# LOC100785863 (AAA+ ATPase domain-containing protein) in Glycine max

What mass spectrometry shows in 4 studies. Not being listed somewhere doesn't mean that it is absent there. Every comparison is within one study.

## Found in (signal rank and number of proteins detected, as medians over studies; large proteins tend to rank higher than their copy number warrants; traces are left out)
  root  #300 of 5500 (1 study)
  seed  #300 of 3500 (1 study)
  tofu  #370 of 1300 (1 study)
  miso (microbial community with Glycine max)  #510 of 1200 (1 study)
  leaf  #740 of 1900 (1 study)